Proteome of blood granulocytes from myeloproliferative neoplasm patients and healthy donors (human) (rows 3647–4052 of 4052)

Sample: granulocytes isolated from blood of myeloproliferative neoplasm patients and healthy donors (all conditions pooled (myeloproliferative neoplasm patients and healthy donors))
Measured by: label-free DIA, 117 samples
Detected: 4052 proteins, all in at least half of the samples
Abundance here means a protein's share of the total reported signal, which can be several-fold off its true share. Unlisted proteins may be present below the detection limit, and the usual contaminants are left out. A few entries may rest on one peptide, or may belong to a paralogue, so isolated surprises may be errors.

SART1 (U4/U6.U5 tri-snRNP-associated protein 1): 15 ppm; ILKAP (Integrin-linked kinase-associated serine/threonine phosphatase 2C): 14 ppm; SNW1 (SNW domain-containing protein 1): 14 ppm; TGFBR1 (TGF-beta receptor type-1): 14 ppm; FECH (Ferrochelatase, mitochondrial): 14 ppm; CDKN1B (Cyclin-dependent kinase inhibitor 1B): 14 ppm; XRCC4 (DNA repair protein XRCC4): 14 ppm; ZNF185 (Zinc finger protein 185): 14 ppm; CRYZL1 (Quinone oxidoreductase-like protein 1): 14 ppm; HDGFL2 (Hepatoma-derived growth factor-related protein 2): 14 ppm; ZFPL1 (Zinc finger protein-like 1): 14 ppm; ELP3 (Elongator complex protein 3): 14 ppm; SIPA1L1 (Signal-induced proliferation-associated 1-like protein 1): 14 ppm.
SLC9A1 (Sodium/hydrogen exchanger 1): 14 ppm; YTHDC1 (YTH domain-containing protein 1): 14 ppm; HEATR6 (HEAT repeat-containing protein 6): 14 ppm; PLRG1 (Pleiotropic regulator 1): 14 ppm; COQ5 (2-methoxy-6-polyprenyl-1,4-benzoquinol methylase, mitochondrial): 14 ppm; SEPSECS (O-phosphoseryl-tRNA(Sec) selenium transferase): 14 ppm; WTAP (Pre-mRNA-splicing regulator WTAP): 14 ppm; DDX18 (ATP-dependent RNA helicase DDX18): 14 ppm; CHERP (Calcium homeostasis endoplasmic reticulum protein): 14 ppm; VPS37A (Vacuolar protein sorting-associated protein 37A): 14 ppm; RAB11FIP5 (Rab11 family-interacting protein 5): 14 ppm; CARD16 (Caspase recruitment domain-containing protein 16): 14 ppm; DDX60 (Probable ATP-dependent RNA helicase DDX60): 14 ppm.
NFS1 (Cysteine desulfurase): 14 ppm; CCM2 (Cerebral cavernous malformations 2 protein): 14 ppm; TBC1D10B (TBC1 domain family member 10B): 14 ppm; COG1 (Conserved oligomeric Golgi complex subunit 1): 14 ppm; THOC6 (THO complex subunit 6): 14 ppm; RPL31 (Large ribosomal subunit protein eL31): 14 ppm; DENND2D (DENN domain-containing protein 2D): 14 ppm; ABCF3 (ATP-binding cassette sub-family F member 3): 14 ppm; EP300 (Histone acetyltransferase p300): 14 ppm; GPKOW (G-patch domain and KOW motifs-containing protein): 14 ppm; ZNF22 (Zinc finger protein 22): 14 ppm; HELZ2 (3'-5' exoribonuclease HELZ2): 14 ppm; COQ9 (Ubiquinone biosynthesis protein COQ9, mitochondrial): 14 ppm.
APLP2 (Amyloid beta precursor like protein 2): 14 ppm; SMARCA2 (SWI/SNF-related matrix-associated actin-dependent regulator of chromatin subfamily A member 2): 14 ppm; ABCB7 (Iron-sulfur clusters transporter ABCB7, mitochondrial): 14 ppm; LMF2 (Lipase maturation factor 2): 14 ppm; RPL34 (Large ribosomal subunit protein eL34): 13 ppm; RTF2 (Replication termination factor 2): 13 ppm; MT-ND5 (NADH-ubiquinone oxidoreductase chain 5): 13 ppm; IGSF10 (Immunoglobulin superfamily member 10): 13 ppm; SHBG (Sex hormone-binding globulin): 13 ppm; TLE3 (Transducin-like enhancer protein 3): 13 ppm; HGF (Hepatocyte growth factor): 13 ppm; NXN (Nucleoredoxin): 13 ppm; MCM6 (DNA replication licensing factor MCM6): 13 ppm.
BRD4 (Bromodomain-containing protein 4): 13 ppm; RBMXL1 (RNA binding motif protein, X-linked-like-1): 13 ppm; SMPD4 (Sphingomyelin phosphodiesterase 4): 13 ppm; NIPBL (Nipped-B-like protein): 13 ppm; ACOT1 (Acyl-coenzyme A thioesterase 1): 13 ppm; PRRC2C (Protein PRRC2C): 13 ppm; EGLN1 (Egl nine homolog 1): 13 ppm; WASHC2C (WASH complex subunit 2C): 13 ppm; FRY (Protein furry homolog): 13 ppm; MRPS35 (Small ribosomal subunit protein mS35): 13 ppm; LEO1 (RNA polymerase-associated protein LEO1): 13 ppm; NAIP (Baculoviral IAP repeat-containing protein 1): 13 ppm; GRK4 (G protein-coupled receptor kinase 4): 13 ppm.
SLC14A1 (Urea transporter 1): 13 ppm; FDXR (NADPH:adrenodoxin oxidoreductase, mitochondrial): 13 ppm; EPG5 (Ectopic P granules protein 5 homolog): 13 ppm; COL6A3 (Collagen alpha-3(VI) chain): 13 ppm; PAG1 (Phosphoprotein associated with glycosphingolipid-enriched microdomains 1): 13 ppm; NRGN (Neurogranin): 13 ppm; NCAPD2 (Condensin complex subunit 1): 13 ppm; TTYH3 (Protein tweety homolog 3): 13 ppm; CARD19 (Caspase recruitment domain-containing protein 19): 13 ppm; MDC1 (Mediator of DNA damage checkpoint protein 1): 13 ppm; VAMP5 (Vesicle-associated membrane protein 5): 13 ppm; PSME3IP1 (PSME3-interacting protein): 13 ppm; RTN2 (Reticulon-2): 13 ppm.
NDUFA7 (NADH dehydrogenase [ubiquinone] 1 alpha subcomplex subunit 7): 13 ppm; SMC2 (Structural maintenance of chromosomes protein 2): 13 ppm; TERF2IP (Telomeric repeat-binding factor 2-interacting protein 1): 13 ppm; TNIP1 (TNFAIP3-interacting protein 1): 13 ppm; VAPB (Vesicle-associated membrane protein-associated protein B/C): 13 ppm; GXYLT1 (Glucoside xylosyltransferase 1): 13 ppm; ARIH1 (E3 ubiquitin-protein ligase ARIH1): 13 ppm; DNAJB2 (DnaJ homolog subfamily B member 2): 13 ppm; GSTCD (Glutathione S-transferase C-terminal domain-containing protein): 13 ppm; LMBRD1 (Lysosomal cobalamin transport escort protein LMBD1): 13 ppm; RAB2B (Ras-related protein Rab-2B): 13 ppm; MYLK (Myosin light chain kinase, smooth muscle): 13 ppm; CHMP7 (Charged multivesicular body protein 7): 13 ppm.
ALG9 (Alpha-1,2-mannosyltransferase ALG9): 13 ppm; MLYCD (Malonyl-CoA decarboxylase, mitochondrial): 12 ppm; BTN2A1 (Butyrophilin subfamily 2 member A1): 12 ppm; SLC29A1 (Equilibrative nucleoside transporter 1): 12 ppm; AP5B1 (AP-5 complex subunit beta-1): 12 ppm; EXOSC9 (Exosome complex component RRP45): 12 ppm; UPF2 (Regulator of nonsense transcripts 2): 12 ppm; SLC49A4 (Solute carrier family 49 member 4): 12 ppm; TSC22D4 (TSC22 domain family protein 4): 12 ppm; SNTB2 (Beta-2-syntrophin): 12 ppm; APOA2 (Apolipoprotein A-II): 12 ppm; PSMG2 (Proteasome assembly chaperone 2): 12 ppm; SRGAP2 (SLIT-ROBO Rho GTPase-activating protein 2): 12 ppm.
TMEM40 (Transmembrane protein 40): 12 ppm; KEL (Kell blood group glycoprotein): 12 ppm; COA3 (Cytochrome c oxidase assembly factor 3 homolog, mitochondrial): 12 ppm; CWC22 (Pre-mRNA-splicing factor CWC22 homolog): 12 ppm; NAGLU (Alpha-N-acetylglucosaminidase): 12 ppm; RBM15 (RNA-binding protein 15): 12 ppm; IPO11 (Importin-11): 12 ppm; HMGN1 (Non-histone chromosomal protein HMG-14): 12 ppm; C1S (Complement C1s subcomponent): 12 ppm; FIS1 (Mitochondrial fission 1 protein): 12 ppm; CNOT10 (CCR4-NOT transcription complex subunit 10): 12 ppm; POLD1 (DNA polymerase delta catalytic subunit): 12 ppm; CNOT11 (CCR4-NOT transcription complex subunit 11): 12 ppm.
ADGRE1 (Adhesion G protein-coupled receptor E1): 12 ppm; APOA4 (Apolipoprotein A-IV): 12 ppm; NCDN (Neurochondrin): 12 ppm; RFT1 (Man(5)GlcNAc(2)-PP-dolichol translocation protein RFT1): 12 ppm; AKAP8L (A-kinase anchor protein 8-like): 12 ppm; CWC15 (Spliceosome-associated protein CWC15 homolog): 12 ppm; SMUG1 (Single-strand selective monofunctional uracil DNA glycosylase): 12 ppm; TNFSF10 (Tumor necrosis factor ligand superfamily member 10): 12 ppm; TREML1 (Trem-like transcript 1 protein): 12 ppm; SPAG7 (Sperm-associated antigen 7): 12 ppm; SIRT3 (NAD-dependent protein deacetylase sirtuin-3, mitochondrial): 12 ppm; MBP (Myelin basic protein): 12 ppm; PF4 (Platelet factor 4): 12 ppm.
UBE3A (Ubiquitin-protein ligase E3A): 12 ppm; TTI1 (TELO2-interacting protein 1 homolog): 12 ppm; KALRN (Kalirin): 11 ppm; MAFG (Transcription factor MafG): 11 ppm; SLMAP (Sarcolemmal membrane-associated protein): 11 ppm; CXCR4 (C-X-C chemokine receptor type 4): 11 ppm; TACC3 (Transforming acidic coiled-coil-containing protein 3): 11 ppm; GOLGA5 (Golgin subfamily A member 5): 11 ppm; SEMA4D (Semaphorin-4D): 11 ppm; PTPMT1 (Phosphatidylglycerophosphatase and protein-tyrosine phosphatase 1): 11 ppm; RNF170 (E3 ubiquitin-protein ligase RNF170): 11 ppm; ZNF787 (Zinc finger protein 787): 11 ppm; ITPR1 (Inositol 1,4,5-trisphosphate-gated calcium channel ITPR1): 11 ppm.
ASCC3 (Activating signal cointegrator 1 complex subunit 3): 11 ppm; TNIP2 (TNFAIP3-interacting protein 2): 11 ppm; ZG16B (Pancreatic adenocarcinoma up-regulated factor): 11 ppm; TIA1 (Cytotoxic granule associated RNA binding protein TIA1): 11 ppm; SNRPC (U1 small nuclear ribonucleoprotein C): 11 ppm; CLN3 (Battenin): 11 ppm; NHP2 (H/ACA ribonucleoprotein complex subunit 2): 11 ppm; CASS4 (Cas scaffolding protein family member 4): 11 ppm; USP32 (Ubiquitin carboxyl-terminal hydrolase 32): 11 ppm; RNF40 (E3 ubiquitin-protein ligase BRE1B): 11 ppm; ZBP1 (Z-DNA-binding protein 1): 11 ppm; BTF3 (Transcription factor BTF3): 11 ppm; NOP10 (H/ACA ribonucleoprotein complex subunit 3): 11 ppm.
RSL1D1 (Ribosomal L1 domain-containing protein 1): 11 ppm; PDHX (Pyruvate dehydrogenase protein X component, mitochondrial): 11 ppm; HIF1AN (Hypoxia-inducible factor 1-alpha inhibitor): 11 ppm; ULK3 (Serine/threonine-protein kinase ULK3): 11 ppm; CEACAM21 (Cell adhesion molecule CEACAM21): 11 ppm; TRAF1 (TNF receptor-associated factor 1): 11 ppm; BCAP29 (B-cell receptor-associated protein 29): 11 ppm; ZYG11B (Protein zyg-11 homolog B): 11 ppm; TOM1L2 (TOM1-like protein 2): 11 ppm; ZDHHC18 (Palmitoyltransferase ZDHHC18): 11 ppm; C1orf174 (UPF0688 protein C1orf174): 11 ppm; INF2 (Inverted formin-2): 11 ppm; FUNDC2 (FUN14 domain-containing protein 2): 11 ppm.
SMPD3 (Sphingomyelin phosphodiesterase 3): 11 ppm; SMG1 (Serine/threonine-protein kinase SMG1): 11 ppm; BRD3 (Bromodomain-containing protein 3): 11 ppm; ASH2L (Set1/Ash2 histone methyltransferase complex subunit ASH2): 11 ppm; TFIP11 (Tuftelin-interacting protein 11): 11 ppm; GRAMD4 (GRAM domain-containing protein 4): 11 ppm; CCDC47 (PAT complex subunit CCDC47): 11 ppm; IGHV3-7 (Immunoglobulin heavy variable 3-7): 10 ppm; IRGQ (Immunity-related GTPase family Q protein): 10 ppm; MED23 (Mediator of RNA polymerase II transcription subunit 23): 10 ppm; PITRM1 (Presequence protease, mitochondrial): 10 ppm; TOP2A (DNA topoisomerase 2-alpha): 10 ppm; OS9 (Protein OS-9): 10 ppm.
MRPS27 (Small ribosomal subunit protein mS27): 10 ppm; OPTN (Optineurin): 10 ppm; MAEA (E3 ubiquitin-protein transferase MAEA): 10 ppm; NHSL2 (NHS-like protein 2): 10 ppm; TRIM33 (E3 ubiquitin-protein ligase TRIM33): 10 ppm; SEC14L4 (SEC14-like protein 4): 10 ppm; CALD1 (Caldesmon): 10 ppm; PBRM1 (Protein polybromo-1): 10 ppm; IFI44 (Interferon-induced protein 44): 10 ppm; HIRA (Protein HIRA): 10 ppm; C17orf75 (Protein Njmu-R1): 10 ppm; FSCN1 (Fascin): 10 ppm; RTF1 (RNA polymerase-associated protein RTF1 homolog): 10 ppm.
TNFRSF10C (Tumor necrosis factor receptor superfamily member 10C): 10 ppm; LIPN (Lipase member N): 10 ppm; NUB1 (NEDD8 ultimate buster 1): 10 ppm; GNA15 (Guanine nucleotide-binding protein subunit alpha-15): 10 ppm; GALNT3 (Polypeptide N-acetylgalactosaminyltransferase 3): 9.9 ppm; FN3K (Fructosamine-3-kinase): 9.9 ppm; MED12 (Mediator of RNA polymerase II transcription subunit 12): 9.9 ppm; HBM (Hemoglobin subunit mu): 9.8 ppm; RPS27 (Small ribosomal subunit protein eS27): 9.8 ppm; SH3BP5L (SH3 domain-binding protein 5-like): 9.8 ppm; DCAF11 (DDB1- and CUL4-associated factor 11): 9.8 ppm; P2RY8 (S-geranylgeranyl-glutathione receptor P2RY8): 9.8 ppm; ALDH18A1 (Delta-1-pyrroline-5-carboxylate synthase): 9.8 ppm.
BCLAF1 (Bcl-2-associated transcription factor 1): 9.8 ppm; BECN1 (Beclin-1): 9.7 ppm; CHMP4A (Charged multivesicular body protein 4a): 9.7 ppm; ACSF3 (Malonate--CoA ligase ACSF3, mitochondrial): 9.7 ppm; RANBP9 (Ran-binding protein 9): 9.7 ppm; PPFIA1 (Liprin-alpha-1): 9.6 ppm; MFSD9 (Major facilitator superfamily domain-containing protein 9): 9.6 ppm; BCR (Breakpoint cluster region protein): 9.6 ppm; BSPRY (B box and SPRY domain-containing protein): 9.6 ppm; MBLAC2 (Acyl-coenzyme A thioesterase MBLAC2): 9.6 ppm; ATG16L1 (Autophagy-related protein 16-1): 9.5 ppm; BYSL (Bystin): 9.5 ppm; TRIM38 (E3 ubiquitin-protein ligase TRIM38): 9.5 ppm.
HTATSF1 (17S U2 SnRNP complex component HTATSF1): 9.5 ppm; PCNP (PEST proteolytic signal-containing nuclear protein): 9.4 ppm; TRAFD1 (TRAF-type zinc finger domain-containing protein 1): 9.4 ppm; RAB6B (Ras-related protein Rab-6B): 9.3 ppm; BRIX1 (Ribosome biogenesis protein BRX1 homolog): 9.3 ppm; ATXN10 (Ataxin-10): 9.3 ppm; SARS2 (Serine--tRNA ligase, mitochondrial): 9.2 ppm; STX5 (Syntaxin-5): 9.2 ppm; ITGA4 (Integrin alpha-4): 9.1 ppm; SLC25A15 (Mitochondrial ornithine transporter 1): 9.1 ppm; PTPN22 (Tyrosine-protein phosphatase non-receptor type 22): 9.1 ppm; ARFRP1 (ADP-ribosylation factor-related protein 1): 9.1 ppm; SENP8 (Sentrin-specific protease 8): 9.1 ppm.
WDR81 (WD repeat-containing protein 81): 9.1 ppm; SMAP1 (Stromal membrane-associated protein 1): 9 ppm; HACD2 (Very-long-chain (3R)-3-hydroxyacyl-CoA dehydratase 2): 9 ppm; LEMD3 (Inner nuclear membrane protein Man1): 8.9 ppm; TASOR (Protein TASOR): 8.9 ppm; DIDO1 (Death-inducer obliterator 1): 8.9 ppm; ACYP2 (Acylphosphatase-2): 8.8 ppm; ATXN2L (Ataxin-2-like protein): 8.8 ppm; PTPN18 (Tyrosine-protein phosphatase non-receptor type 18): 8.7 ppm; TAF6 (Transcription initiation factor TFIID subunit 6): 8.7 ppm; BZW2 (eIF5-mimic protein 1): 8.7 ppm; SLC6A6 (Sodium- and chloride-dependent taurine transporter): 8.7 ppm; STARD3 (StAR-related lipid transfer protein 3): 8.6 ppm.
SMC4 (Structural maintenance of chromosomes protein 4): 8.6 ppm; LTBP1 (Latent-transforming growth factor beta-binding protein 1): 8.6 ppm; USE1 (Vesicle transport protein USE1): 8.6 ppm; INTS14 (Integrator complex subunit 14): 8.5 ppm; NUCKS1 (Nuclear ubiquitous casein and cyclin-dependent kinase substrate 1): 8.4 ppm; UBAP2L (Ubiquitin-associated protein 2-like): 8.4 ppm; PYM1 (Partner of Y14 and mago): 8.4 ppm; FAM241A (Uncharacterized protein FAM241A): 8.4 ppm; UBE4B (Ubiquitin conjugation factor E4 B): 8.4 ppm; GLS (Glutaminase kidney isoform, mitochondrial): 8.3 ppm; SP3 (Transcription factor Sp3): 8.3 ppm; SUMO3 (Small ubiquitin-related modifier 3): 8.3 ppm; SUSD3 (Sushi domain-containing protein 3): 8.2 ppm.
TMEM41B (Transmembrane protein 41B): 8.2 ppm; C7orf50: 8.2 ppm; NELFE (Negative elongation factor E): 8.2 ppm; TAX1BP1 (Tax1-binding protein 1): 8.2 ppm; BOD1L1 (Biorientation of chromosomes in cell division protein 1-like 1): 8.1 ppm; PURB (Transcriptional regulator protein Pur-beta): 8 ppm; PIGR (Polymeric immunoglobulin receptor): 8 ppm; SPART (Spartin): 8 ppm; MYBBP1A (Myb-binding protein 1A): 7.9 ppm; MKI67 (Proliferation marker protein Ki-67): 7.9 ppm; RGS10 (Regulator of G-protein signaling 10): 7.8 ppm; TCOF1 (Treacle protein): 7.8 ppm; TSC1 (Hamartin): 7.8 ppm.
CAMK1 (Calcium/calmodulin-dependent protein kinase type 1): 7.8 ppm; LONP2 (Lon protease homolog 2, peroxisomal): 7.7 ppm; NDUFS6 (NADH dehydrogenase [ubiquinone] iron-sulfur protein 6, mitochondrial): 7.7 ppm; PNPT1 (Polyribonucleotide nucleotidyltransferase 1, mitochondrial): 7.5 ppm; HMGN4 (High mobility group nucleosome-binding domain-containing protein 4): 7.5 ppm; BCS1L (Mitochondrial chaperone BCS1): 7.5 ppm; SNX14 (Sorting nexin-14): 7.5 ppm; BCAM (Basal cell adhesion molecule): 7.5 ppm; LAGE3 (EKC/KEOPS complex subunit LAGE3): 7.5 ppm; TMEM70 (Transmembrane protein 70, mitochondrial): 7.5 ppm; CEBPB (CCAAT/enhancer-binding protein beta): 7.5 ppm; MSL1 (Male-specific lethal 1 homolog): 7.4 ppm; RABGAP1 (Rab GTPase-activating protein 1): 7.4 ppm.
FAHD2A (Oxaloacetate tautomerase FAHD2A, mitochondrial): 7.4 ppm; SUMO2 (Small ubiquitin-related modifier 2): 7.4 ppm; ADAM9 (Disintegrin and metalloproteinase domain-containing protein 9): 7.3 ppm; BLOC1S4 (Biogenesis of lysosome-related organelles complex 1 subunit 4): 7.2 ppm; COPS7A (COP9 signalosome complex subunit 7a): 7.2 ppm; ELP2 (Elongator complex protein 2): 7.1 ppm; SOAT1 (Sterol O-acyltransferase 1): 7 ppm; CALCOCO1 (Calcium-binding and coiled-coil domain-containing protein 1): 7 ppm; YY1 (Transcriptional repressor protein YY1): 6.9 ppm; ZC3H4 (Zinc finger CCCH domain-containing protein 4): 6.9 ppm; CRAT (Carnitine O-acetyltransferase): 6.8 ppm; AGPAT3 (1-acyl-sn-glycerol-3-phosphate acyltransferase gamma): 6.8 ppm; UBE2D2 (Ubiquitin-conjugating enzyme E2 D2): 6.8 ppm.
ASPSCR1 (Tether containing UBX domain for GLUT4): 6.8 ppm; KCMF1 (E3 ubiquitin-protein ligase KCMF1): 6.7 ppm; GRAMD1A (Protein Aster-A): 6.6 ppm; MAX (Protein max): 6.5 ppm; TCF25 (Ribosome quality control complex subunit TCF25): 6.5 ppm; CFB (Complement factor B): 6.4 ppm; CIRBP (Cold-inducible RNA-binding protein): 6.4 ppm; STK16 (Serine/threonine-protein kinase 16): 6.4 ppm; WBP11 (WW domain-binding protein 11): 6.3 ppm; SMPD2 (Sphingomyelin phosphodiesterase 2): 6.3 ppm; STX18 (Syntaxin-18): 6.3 ppm; RETREG2 (Reticulophagy regulator 2): 6.3 ppm; RPL37A (Large ribosomal subunit protein eL43): 6.3 ppm.
FAS (Tumor necrosis factor receptor superfamily member 6): 6.3 ppm; TMEM38B (Trimeric intracellular cation channel type B): 6.2 ppm; RINL (Ras and Rab interactor-like protein): 6.2 ppm; COIL (Coilin): 6.1 ppm; ZC3H11A (Zinc finger CCCH domain-containing protein 11A): 6.1 ppm; PTRH2 (Peptidyl-tRNA hydrolase 2, mitochondrial): 6.1 ppm; MT-ND4 (NADH-ubiquinone oxidoreductase chain 4): 6.1 ppm; GTF2E1 (General transcription factor IIE subunit 1): 6.1 ppm; SMC5 (Structural maintenance of chromosomes protein 5): 6 ppm; WAPL (Wings apart-like protein homolog): 5.9 ppm; RFC1 (Replication factor C subunit 1): 5.9 ppm; ALDH5A1 (Succinate-semialdehyde dehydrogenase, mitochondrial): 5.9 ppm; CENPC (Centromere protein C): 5.9 ppm.
KDELR3 (ER lumen protein-retaining receptor 3): 5.8 ppm; IGHD (Immunoglobulin heavy constant delta): 5.8 ppm; NSMCE3 (Non-structural maintenance of chromosomes element 3 homolog): 5.8 ppm; TMUB2 (Transmembrane and ubiquitin-like domain-containing protein 2): 5.7 ppm; RCHY1 (RING finger and CHY zinc finger domain-containing protein 1): 5.7 ppm; DNAJC17 (DnaJ homolog subfamily C member 17): 5.7 ppm; CFDP1 (Craniofacial development protein 1): 5.7 ppm; DNMBP (Dynamin-binding protein): 5.6 ppm; SLC46A1 (Proton-coupled folate transporter): 5.6 ppm; YLPM1 (YLP motif-containing protein 1): 5.5 ppm; PNPLA8 (Calcium-independent phospholipase A2-gamma): 5.4 ppm; SMIM1 (Small integral membrane protein 1): 5.3 ppm; FIP1L1 (Pre-mRNA 3'-end-processing factor FIP1): 5.3 ppm.
RILPL2 (RILP-like protein 2): 5.3 ppm; MSRB1 (Methionine-R-sulfoxide reductase B1): 5.1 ppm; YAF2 (YY1-associated factor 2): 5 ppm; PPP1R12B (Protein phosphatase 1 regulatory subunit 12B): 5 ppm; RICTOR (Rapamycin-insensitive companion of mTOR): 4.9 ppm; DFFA (DNA fragmentation factor subunit alpha): 4.8 ppm; TLK1 (Serine/threonine-protein kinase tousled-like 1): 4.7 ppm; SERPINE2 (Glia-derived nexin): 4.7 ppm; FYCO1 (FYVE and coiled-coil domain-containing protein 1): 4.7 ppm; CTCF (Transcriptional repressor CTCF): 4.7 ppm; XAB2 (Pre-mRNA-splicing factor SYF1): 4.6 ppm; ZC3H13 (Zinc finger CCCH domain-containing protein 13): 4.6 ppm; SPATA13 (Spermatogenesis-associated protein 13): 4.5 ppm.
CEP170 (Centrosomal protein of 170 kDa): 4.5 ppm; ZFP91 (E3 ubiquitin-protein ligase ZFP91): 4.5 ppm; FLI1 (Friend leukemia integration 1 transcription factor): 4.4 ppm; SMG8 (Nonsense-mediated mRNA decay factor SMG8): 4.3 ppm; NR3C1 (Glucocorticoid receptor): 4.2 ppm; DNAJB12 (DnaJ homolog subfamily B member 12): 4.2 ppm; ABCC4 (ATP-binding cassette sub-family C member 4): 4.2 ppm; CCDC51 (Mitochondrial potassium channel): 4.1 ppm; RNASEH2B (Ribonuclease H2 subunit B): 4.1 ppm; MED24 (Mediator of RNA polymerase II transcription subunit 24): 4 ppm; MARK3 (MAP/microtubule affinity-regulating kinase 3): 4 ppm; GATAD2A (Transcriptional repressor p66-alpha): 3.9 ppm; CCDC9 (Coiled-coil domain-containing protein 9): 3.9 ppm.
AFDN (Afadin): 3.9 ppm; EBP (3-beta-hydroxysteroid-Delta(8),Delta(7)-isomerase): 3.8 ppm; ASPH (Aspartyl/asparaginyl beta-hydroxylase): 3.8 ppm; NCOA2 (Nuclear receptor coactivator 2): 3.8 ppm; HAL (Histidine ammonia-lyase): 3.7 ppm; CNBP (CCHC-type zinc finger nucleic acid binding protein): 3.7 ppm; SCAF11 (Protein SCAF11): 3.7 ppm; STK11IP (Serine/threonine-protein kinase 11-interacting protein): 3.7 ppm; GTF2F2 (General transcription factor IIF subunit 2): 3.7 ppm; NUDT15 (Nucleotide triphosphate diphosphatase NUDT15): 3.6 ppm; COX15 (Heme A synthase COX15): 3.5 ppm; MALSU1 (Mitochondrial assembly of ribosomal large subunit protein 1): 3.5 ppm; APOM (Apolipoprotein M): 3.5 ppm.
RBM26 (RNA-binding protein 26): 3.5 ppm; PHAF1 (Phagosome assembly factor 1): 3.5 ppm; E2F3 (Transcription factor E2F3): 3.4 ppm; TAB2 (TGF-beta-activated kinase 1 and MAP3K7-binding protein 2): 3.4 ppm; SELENOH (Selenoprotein H): 3.4 ppm; ZC3H18 (Zinc finger CCCH domain-containing protein 18): 3.2 ppm; MGRN1 (E3 ubiquitin-protein ligase MGRN1): 3.1 ppm; INTS2 (Integrator complex subunit 2): 3 ppm; GAPT (Protein GAPT): 3 ppm; FAM210B (Protein FAM210B, mitochondrial): 2.8 ppm; ZMYND8 (MYND-type zinc finger-containing chromatin reader ZMYND8): 2.8 ppm; CREBBP (CREB-binding protein): 2.8 ppm; ADAM19 (Disintegrin and metalloproteinase domain-containing protein 19): 2.6 ppm.
LRRC8D (Volume-regulated anion channel subunit LRRC8D): 2.5 ppm; CHD3 (Chromodomain-helicase-DNA-binding protein 3): 2.3 ppm; SLC36A4 (Neutral amino acid uniporter 4): 2.3 ppm; SLC43A2 (Large neutral amino acids transporter small subunit 4): 2.2 ppm; NUAK2 (NUAK family SNF1-like kinase 2): 2.2 ppm; RPL26 (Large ribosomal subunit protein uL24): 1.8 ppm; DMXL2 (DmX-like protein 2): 1.8 ppm; MED31 (Mediator of RNA polymerase II transcription subunit 31): 1.7 ppm; TXLNA (Alpha-taxilin): 1.6 ppm; MINK1 (Misshapen-like kinase 1): 1.6 ppm; SETD1A (Histone-lysine N-methyltransferase SETD1A): 1.4 ppm; HMGN3 (High mobility group nucleosome-binding domain-containing protein 3): 1.1 ppm; GTF3C3 (General transcription factor 3C polypeptide 3): 1.1 ppm.
SLC28A3 (Solute carrier family 28 member 3): 1 ppm; SEMA7A (Semaphorin-7A): 0.56 ppm; SPECC1 (Cytospin-B): 0.5 ppm.